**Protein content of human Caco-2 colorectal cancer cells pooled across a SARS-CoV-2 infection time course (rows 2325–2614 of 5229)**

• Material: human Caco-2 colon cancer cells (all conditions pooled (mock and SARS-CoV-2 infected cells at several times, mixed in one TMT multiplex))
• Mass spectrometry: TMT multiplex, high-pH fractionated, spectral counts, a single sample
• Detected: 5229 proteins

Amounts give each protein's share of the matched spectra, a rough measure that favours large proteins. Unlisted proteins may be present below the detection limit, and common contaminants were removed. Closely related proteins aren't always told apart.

• NHL repeat-containing protein 2 (NHLRC2) [100 ppm]
• ATP synthase F(1) complex subunit delta, mitochondrial (ATP5F1D) [100 ppm]
• EGF-like repeat and discoidin I-like domain-containing protein 3 (EDIL3) [100 ppm]
• Macrophage-capping protein (CAPG) [100 ppm]
• Protein diaphanous homolog 2 (DIAPH2) [100 ppm]
• Ribose-phosphate pyrophosphokinase 1 (PRPS1) [100 ppm]
• CD59 glycoprotein (CD59) [100 ppm]
• NADH dehydrogenase [ubiquinone] 1 alpha subcomplex subunit 13 (NDUFA13) [100 ppm]
• Chromatin target of PRMT1 protein (CHTOP) [100 ppm]
• Partitioning defective 6 homolog beta (PARD6B) [100 ppm]
• RNA 3'-terminal phosphate cyclase (RTCA) [100 ppm]
• Scavenger receptor class B member 1 (SCARB1) [100 ppm]
• BTB/POZ domain-containing protein KCTD12 (KCTD12) [100 ppm]
• CAP-Gly domain-containing linker protein 2 (CLIP2) [100 ppm]
• Vacuolar protein sorting-associated protein 4A (VPS4A) [100 ppm]
• Adapter SH3BGRL (SH3BGRL) [100 ppm]
• Cytosolic purine 5'-nucleotidase (NT5C2) [100 ppm]
• Endoplasmic reticulum-Golgi intermediate compartment protein 3 (ERGIC3) [100 ppm]
• SWI/SNF complex subunit SMARCC1 (SMARCC1) [100 ppm]
• Protein IWS1 homolog (IWS1) [100 ppm]
• Cytotoxic granule associated RNA binding protein TIA1 (TIA1) [100 ppm]
• Negative elongation factor A (NELFA) [100 ppm]
• SUN domain-containing protein 1 (SUN1) [100 ppm]
• Actin-related protein 2/3 complex subunit 3 (ARPC3) [100 ppm]
• Nucleolar protein 6 (NOL6) [100 ppm]
• Death-associated protein 1 (DAP) [100 ppm]
• Mitochondrial potassium channel (CCDC51) [100 ppm]
• Xaa-Arg dipeptidase (PM20D2) [100 ppm]
• Exocyst complex component 8 (EXOC8) [100 ppm]
• Nucleolar GTP-binding protein 2 (GNL2) [100 ppm]
• Mitochondrial import receptor subunit TOM5 homolog (TOMM5) [100 ppm]
• Tubulin-specific chaperone E (TBCE) [100 ppm]
• Fructose-1,6-bisphosphatase 1 (FBP1) [100 ppm]
• Transforming growth factor-beta-induced protein ig-h3 (TGFBI) [100 ppm]
• BolA-like protein 2 (BOLA2) [100 ppm]
• NADH dehydrogenase [ubiquinone] 1 beta subcomplex subunit 5, mitochondrial (NDUFB5) [100 ppm]
• Guanine nucleotide-binding protein G(I)/G(S)/G(T) subunit beta-1 (GNB1) [100 ppm]
• Phosphatidylserine lipase ABHD16A (ABHD16A) [100 ppm]
• Protein LSM14 homolog A (LSM14A) [100 ppm]
• Mitotic spindle assembly checkpoint protein MAD2A (MAD2L1) [100 ppm]
• Calpain-5 (CAPN5) [100 ppm]
• Uroporphyrinogen decarboxylase (UROD) [100 ppm]
• GMP reductase 2 (GMPR2) [100 ppm]
• Arginine and glutamate-rich protein 1 (ARGLU1) [100 ppm]
• Chaperone Ric-8A (RIC8A) [100 ppm]
• Prostaglandin reductase 2 (PTGR2) [100 ppm]
• DNA polymerase delta subunit 2 (POLD2) [100 ppm]
• Adenosine 3'-phospho 5'-phosphosulfate transporter 1 (SLC35B2) [100 ppm]
• DAZ-associated protein 1 (DAZAP1) [100 ppm]
• Band 4.1-like protein 5 (EPB41L5) [100 ppm]
• Spastin (SPAST) [100 ppm]
• Lipid droplet-regulating VLDL assembly factor AUP1 (AUP1) [100 ppm]
• Large ribosomal subunit protein uL4m (MRPL4) [100 ppm]
• Alpha-parvin (PARVA) [100 ppm]
• Heparan sulfate 2-O-sulfotransferase 1 (HS2ST1) [100 ppm]
• Hydroxyacylglutathione hydrolase, mitochondrial (HAGH) [100 ppm]
• GDP-L-fucose synthase (GFUS) [100 ppm]
• CLIP-associating protein 1 (CLASP1) [100 ppm]
• Low-density lipoprotein receptor-related protein 2 (LRP2) [100 ppm]
• Beta/gamma crystallin domain-containing protein 2 (CRYBG2) [100 ppm]
• Xaa-Pro aminopeptidase 2 (XPNPEP2) [100 ppm]
• Podocalyxin (PODXL) [100 ppm]
• Aldehyde dehydrogenase family 3 member B1 (ALDH3B1) [100 ppm]
• U3 small nucleolar RNA-interacting protein 2 (RRP9) [100 ppm]
• Transmembrane emp24 domain-containing protein 7 (TMED7) [100 ppm]
• Polyadenylate-binding protein 2 (PABPN1) [100 ppm]
• Sphingomyelin phosphodiesterase 4 (SMPD4) [100 ppm]
• Copper transport protein ATOX1 (ATOX1) [100 ppm]
• Dr1-associated corepressor (DRAP1) [100 ppm]
• Acyl-protein thioesterase 1 (LYPLA1) [100 ppm]
• Protein FAM162A (FAM162A) [100 ppm]
• Putative protein-lysine deacylase ABHD14B (ABHD14B) [100 ppm]
• Acyl-coenzyme A thioesterase 13 (ACOT13) [100 ppm]
• Glia maturation factor beta (GMFB) [100 ppm]
• NEDD8-activating enzyme E1 catalytic subunit (UBA3) [100 ppm]
• Lipase maturation factor 2 (LMF2) [100 ppm]
• Amino acid transporter heavy chain SLC3A1 (SLC3A1) [100 ppm]
• Inositol polyphosphate 5-phosphatase OCRL (OCRL) [100 ppm]
• TIP41-like protein (TIPRL) [100 ppm]
• NADH dehydrogenase [ubiquinone] iron-sulfur protein 2, mitochondrial (NDUFS2) [100 ppm]
• Pleiotropic regulator 1 (PLRG1) [100 ppm]
• Iron-responsive element-binding protein 2 (IREB2) [100 ppm]
• Striatin-3 (STRN3) [100 ppm]
• Chromobox protein homolog 5 (CBX5) [100 ppm]
• Guanine nucleotide-binding protein G(i) subunit alpha-2 (GNAI2) [100 ppm]
• Ubiquitin-conjugating enzyme E2 variant 2 (UBE2V2) [100 ppm]
• Vacuolar protein sorting-associated protein 18 homolog (VPS18) [100 ppm]
• Mitotic spindle assembly checkpoint protein MAD1 (MAD1L1) [100 ppm]
• U6 snRNA-associated Sm-like protein LSm8 (LSM8) [100 ppm]
• High mobility group protein HMG-I/HMG-Y (HMGA1) [100 ppm]
• Large ribosomal subunit protein mL49 (MRPL49) [100 ppm]
• SH3 domain-binding glutamic acid-rich-like protein 2 (SH3BGRL2) [100 ppm]
• Translocon-associated protein subunit gamma (SSR3) [100 ppm]
• [Pyruvate dehydrogenase (acetyl-transferring)] kinase isozyme 1, mitochondrial (PDK1) [100 ppm]
• EARP and GARP complex-interacting protein 1 (EIPR1) [100 ppm]
• Small ribosomal subunit protein mS31 (MRPS31) [100 ppm]
• AP-3 complex subunit mu-1 (AP3M1) [100 ppm]
• Peptidyl-prolyl cis-trans isomerase FKBP9 (FKBP9) [100 ppm]
• Diphosphoinositol polyphosphate phosphohydrolase NUDT4B (NUDT4B) [100 ppm]
• BH3-interacting domain death agonist (BID) [100 ppm]
• Branched-chain-amino-acid aminotransferase, mitochondrial (BCAT2) [100 ppm]
• Tubulin beta-6 chain (TUBB6) [100 ppm]
• Amyloid beta precursor like protein 2 (APLP2) [100 ppm]
• GTP-binding protein 10 (GTPBP10) [100 ppm]
• Pre-mRNA-splicing factor CWC22 homolog (CWC22) [100 ppm]
• Lymphocyte antigen 75 (LY75) [100 ppm]
• KIF-binding protein (KIFBP) [100 ppm]
• Targeting protein for Xklp2 (TPX2) [100 ppm]
• Exocyst complex component 3 (EXOC3) [100 ppm]
• Pre-mRNA-splicing factor ATP-dependent RNA helicase PRP16 (DHX38) [100 ppm]
• Histone deacetylase 2 (HDAC2) [100 ppm]
• Protein farnesyltransferase/geranylgeranyltransferase type-1 subunit alpha (FNTA) [100 ppm]
• Elongin-A (ELOA) [100 ppm]
• Nucleolar protein 11 (NOL11) [100 ppm]
• Nucleoporin NUP35 (NUP35) [100 ppm]
• DDB1- and CUL4-associated factor 1 (DCAF1) [100 ppm]
• Glutamate-rich WD repeat-containing protein 1 (GRWD1) [100 ppm]
• Nuclear RNA export factor 1 (NXF1) [100 ppm]
• NADH-cytochrome b5 reductase 1 (CYB5R1) [100 ppm]
• Transcriptional regulator protein Pur-beta (PURB) [100 ppm]
• Ribosome-recycling factor, mitochondrial (MRRF) [100 ppm]
• PEST proteolytic signal-containing nuclear protein (PCNP) [100 ppm]
• ATPase family gene 2 protein homolog A (AFG2A) [100 ppm]
• GPI-anchor transamidase component GPAA1 (GPAA1) [100 ppm]
• Transcription factor p65 (RELA) [96 ppm]
• Ribosome quality control complex subunit NEMF (NEMF) [96 ppm]
• Chromodomain-helicase-DNA-binding protein 1-like (CHD1L) [96 ppm]
• Zinc finger CCCH domain-containing protein 14 (ZC3H14) [96 ppm]
• Zinc finger CCCH domain-containing protein 4 (ZC3H4) [96 ppm]
• Integrin alpha-5 (ITGA5) [96 ppm]
• Translation initiation factor eIF2B subunit gamma (EIF2B3) [96 ppm]
• Ubiquitin-protein ligase E3A (UBE3A) [96 ppm]
• Dynactin subunit 4 (DCTN4) [96 ppm]
• Signal peptidase complex subunit 2 (SPCS2) [96 ppm]
• Pre-mRNA-splicing factor 38A (PRPF38A) [96 ppm]
• Rho GTPase-activating protein 12 (ARHGAP12) [96 ppm]
• GPI-anchor transamidase (PIGK) [96 ppm]
• Mitochondrial import receptor subunit TOM20 homolog (TOMM20) [96 ppm]
• Translocation protein SEC62 (SEC62) [96 ppm]
• Dehydrogenase/reductase SDR family member 6 (BDH2) [96 ppm]
• Disks large-associated protein 4 (DLGAP4) [96 ppm]
• Large ribosomal subunit protein eL37 (RPL37) [96 ppm]
• Tyrosyl-DNA phosphodiesterase 2 (TDP2) [96 ppm]
• Sarcoplasmic/endoplasmic reticulum calcium ATPase 3 (ATP2A3) [96 ppm]
• Inactive tyrosine-protein kinase 7 (PTK7) [96 ppm]
• Nucleolar complex protein 3 homolog (NOC3L) [96 ppm]
• Pogo transposable element with ZNF domain (POGZ) [96 ppm]
• Rabankyrin-5 (ANKFY1) [96 ppm]
• U3 small nucleolar ribonucleoprotein protein MPP10 (MPHOSPH10) [96 ppm]
• Sorting nexin-8 (SNX8) [96 ppm]
• Probable ATP-dependent RNA helicase DDX10 (DDX10) [96 ppm]
• Collagen alpha-1(XII) chain (COL12A1) [96 ppm]
• Activating signal cointegrator 1 (TRIP4) [96 ppm]
• Reticulon-3 (RTN3) [96 ppm]
• Dedicator of cytokinesis protein 1 (DOCK1) [96 ppm]
• Small nuclear ribonucleoprotein Sm D1 (SNRPD1) [96 ppm]
• Importin subunit alpha-5 (KPNA1) [96 ppm]
• Short/branched chain specific acyl-CoA dehydrogenase, mitochondrial (ACADSB) [96 ppm]
• Cadherin-related family member 2 (CDHR2) [96 ppm]
• SH3 and PX domain-containing protein 2B (SH3PXD2B) [96 ppm]
• General transcription factor 3C polypeptide 4 (GTF3C4) [96 ppm]
• Nucleosome-remodeling factor subunit BPTF (BPTF) [96 ppm]
• Nuclear receptor corepressor 1 (NCOR1) [96 ppm]
• Citron Rho-interacting kinase (CIT) [96 ppm]
• Cell surface A33 antigen (GPA33) [96 ppm]
• InaD-like protein (PATJ) [96 ppm]
• WD repeat-containing protein 75 (WDR75) [96 ppm]
• Melanoma inhibitory activity protein 2 (MIA2) [96 ppm]
• Testis-expressed protein 10 (TEX10) [96 ppm]
• CWF19-like protein 1 (CWF19L1) [96 ppm]
• ADP-ribose pyrophosphatase, mitochondrial (NUDT9) [96 ppm]
• DCN1-like protein 1 (DCUN1D1) [96 ppm]
• PDZ domain-containing protein GIPC1 (GIPC1) [96 ppm]
• Coatomer subunit gamma-2 (COPG2) [96 ppm]
• U3 small nucleolar RNA-associated protein 15 homolog (UTP15) [96 ppm]
• Glutaredoxin-1 (GLRX) [96 ppm]
• V-type proton ATPase subunit G 1 (ATP6V1G1) [96 ppm]
• Cystathionine beta-synthase (CBS) [96 ppm]
• Receptor-type tyrosine-protein phosphatase F (PTPRF) [96 ppm]
• Neudesin (NENF) [96 ppm]
• Suppressor of tumorigenicity 14 protein (ST14) [96 ppm]
• Protein cordon-bleu (COBL) [96 ppm]
• Ribonucleoprotein PTB-binding 1 (RAVER1) [96 ppm]
• Phospholipase D1 (PLD1) [96 ppm]
• 5'-AMP-activated protein kinase subunit beta-1 (PRKAB1) [96 ppm]
• Nucleoporin p58/p45 (NUP58) [96 ppm]
• Transmembrane protein 87A (TMEM87A) [96 ppm]
• Serine/threonine-protein kinase 4 (STK4) [96 ppm]
• Phosphomevalonate kinase (PMVK) [96 ppm]
• Negative elongation factor C/D (NELFCD) [96 ppm]
• Leucine-rich repeat-containing protein 57 (LRRC57) [96 ppm]
• Oxysterol-binding protein-related protein 9 (OSBPL9) [96 ppm]
• Lambda-crystallin homolog (CRYL1) [96 ppm]
• Coiled-coil domain-containing protein 9 (CCDC9) [96 ppm]
• Protein sel-1 homolog 1 (SEL1L) [96 ppm]
• Large ribosomal subunit protein uL15m (MRPL15) [96 ppm]
• SH3 domain-containing kinase-binding protein 1 (SH3KBP1) [96 ppm]
• Aromatic-L-amino-acid decarboxylase (DDC) [96 ppm]
• Aldehyde dehydrogenase family 16 member A1 (ALDH16A1) [96 ppm]
• Active breakpoint cluster region-related protein (ABR) [96 ppm]
• Telomerase RNA component interacting RNase (TRIR) [96 ppm]
• Monocarboxylate transporter 4 (SLC16A3) [96 ppm]
• Exosome complex component RRP4 (EXOSC2) [96 ppm]
• Cathepsin Z (CTSZ) [96 ppm]
• PHD finger-like domain-containing protein 5A (PHF5A) [96 ppm]
• Deaminated glutathione amidase (NIT1) [96 ppm]
• Multifunctional methyltransferase subunit TRM112-like protein (TRMT112) [96 ppm]
• Calmodulin-like protein 4 (CALML4) [96 ppm]
• Mitogen-activated protein kinase 14 (MAPK14) [96 ppm]
• Conserved oligomeric Golgi complex subunit 6 (COG6) [96 ppm]
• Sorting nexin-12 (SNX12) [96 ppm]
• Protein SDA1 homolog (SDAD1) [96 ppm]
• Phospholipase A-2-activating protein (PLAA) [96 ppm]
• Cleavage and polyadenylation specificity factor subunit 3 (CPSF3) [96 ppm]
• Heme-binding protein 2 (HEBP2) [96 ppm]
• DnaJ homolog subfamily B member 4 (DNAJB4) [96 ppm]
• Four and a half LIM domains protein 2 (FHL2) [96 ppm]
• RRP15-like protein (RRP15) [96 ppm]
• BRCA2 and CDKN1A-interacting protein (BCCIP) [96 ppm]
• Glutaryl-CoA dehydrogenase, mitochondrial (GCDH) [96 ppm]
• Protein FAM136A (FAM136A) [96 ppm]
• Transmembrane protein 106B (TMEM106B) [96 ppm]
• Endoplasmic reticulum junction formation protein lunapark (LNPK) [96 ppm]
• Gigaxonin (GAN) [96 ppm]
• Disintegrin and metalloproteinase domain-containing protein 9 (ADAM9) [96 ppm]
• Selenide, water dikinase 1 (SEPHS1) [96 ppm]
• N-myc-interactor (NMI) [96 ppm]
• Vacuolar protein sorting-associated protein 11 homolog (VPS11) [96 ppm]
• Peroxisomal ATPase PEX1 (PEX1) [96 ppm]
• Mitogen-activated protein kinase 3 (MAPK3) [96 ppm]
• CCR4-NOT transcription complex subunit 10 (CNOT10) [96 ppm]
• Dihydroxyacetone phosphate acyltransferase (GNPAT) [96 ppm]
• Wings apart-like protein homolog (WAPL) [96 ppm]
• FYVE, RhoGEF and PH domain-containing protein 4 (FGD4) [96 ppm]
• Folate receptor alpha (FOLR1) [96 ppm]
• Iron-sulfur clusters transporter ABCB7, mitochondrial (ABCB7) [96 ppm]
• m-AAA protease-interacting protein 1, mitochondrial (MAIP1) [96 ppm]
• Serine/threonine-protein phosphatase 6 regulatory ankyrin repeat subunit A (ANKRD28) [96 ppm]
• Large ribosomal subunit protein mL39 (MRPL39) [96 ppm]
• NADH dehydrogenase [ubiquinone] 1 alpha subcomplex assembly factor 4 (NDUFAF4) [96 ppm]
• Ribosomal biogenesis protein LAS1L (LAS1L) [96 ppm]
• Helicase-like transcription factor (HLTF) [96 ppm]
• Lipoamide acyltransferase component of branched-chain alpha-keto acid dehydrogenase complex, mitochondrial (DBT) [96 ppm]
• Retrotransposon-derived protein PEG10 (PEG10) [96 ppm]
• Partner of Y14 and mago (PYM1) [96 ppm]
• Tumor protein D52 (TPD52) [96 ppm]
• NudC domain-containing protein 3 (NUDCD3) [96 ppm]
• Platelet-activating factor acetylhydrolase IB subunit alpha2 (PAFAH1B2) [96 ppm]
• Ragulator complex protein LAMTOR1 (LAMTOR1) [96 ppm]
• Thiol S-methyltransferase TMT1B (TMT1B) [96 ppm]
• MOB kinase activator 1A (MOB1A) [96 ppm]
• Grancalcin (GCA) [96 ppm]
• Cytochrome c oxidase subunit NDUFA4 (NDUFA4) [96 ppm]
• Ras-related protein Rab-1B (RAB1B) [96 ppm]
• Alanyl-tRNA editing protein Aarsd1 (AARSD1) [96 ppm]
• Tubulin alpha-4A chain (TUBA4A) [96 ppm]
• Large ribosomal subunit protein uL2m (MRPL2) [96 ppm]
• 15-hydroxyprostaglandin dehydrogenase [NAD(+)] (HPGD) [96 ppm]
• Methylcrotonoyl-CoA carboxylase subunit alpha, mitochondrial (MCCC1) [96 ppm]
• Pre-B-cell leukemia transcription factor-interacting protein 1 (PBXIP1) [96 ppm]
• DnaJ homolog subfamily C member 10 (DNAJC10) [96 ppm]
• Sulfhydryl oxidase 2 (QSOX2) [96 ppm]
• Rho guanine nucleotide exchange factor 7 (ARHGEF7) [96 ppm]
• 2-methoxy-6-polyprenyl-1,4-benzoquinol methylase, mitochondrial (COQ5) [96 ppm]
• Coiled-coil domain-containing protein 25 (CCDC25) [96 ppm]
• Sorbin and SH3 domain-containing protein 2 (SORBS2) [96 ppm]
• Protein transport protein Sec24D (SEC24D) [96 ppm]
• Core-binding factor subunit beta (CBFB) [96 ppm]
• SHC-transforming protein 1 (SHC1) [89 ppm]
• Twinfilin-2 (TWF2) [89 ppm]
• Charged multivesicular body protein 5 (CHMP5) [89 ppm]
• WD repeat and HMG-box DNA-binding protein 1 (WDHD1) [89 ppm]
• Prefoldin subunit 4 (PFDN4) [89 ppm]
• Proteasome assembly chaperone 1 (PSMG1) [89 ppm]
• Gamma-synuclein (SNCG) [89 ppm]
• Vacuolar protein sorting-associated protein 33A (VPS33A) [89 ppm]
• Metaxin-1 (MTX1) [89 ppm]
• Conserved oligomeric Golgi complex subunit 7 (COG7) [89 ppm]
• Vam6/Vps39-like protein (VPS39) [89 ppm]
• Aladin (AAAS) [89 ppm]
• RNA N(6)-adenosine-methyltransferase METTL16 (METTL16) [89 ppm]
• Exosome complex component RRP45 (EXOSC9) [89 ppm]
• Ras-related protein R-Ras (RRAS) [89 ppm]
• High mobility group nucleosome-binding domain-containing protein 5 (HMGN5) [89 ppm]
• Protein kinase C zeta type (PRKCZ) [89 ppm]
• SWI/SNF-related matrix-associated actin-dependent regulator of chromatin subfamily B member 1 (SMARCB1) [89 ppm]
• Oxaloacetate tautomerase FAHD1, mitochondrial (FAHD1) [89 ppm]
• Calcium uniporter protein, mitochondrial (MCU) [89 ppm]
• GTPase KRas (KRAS) [89 ppm]
• Intercellular adhesion molecule 1 (ICAM1) [89 ppm]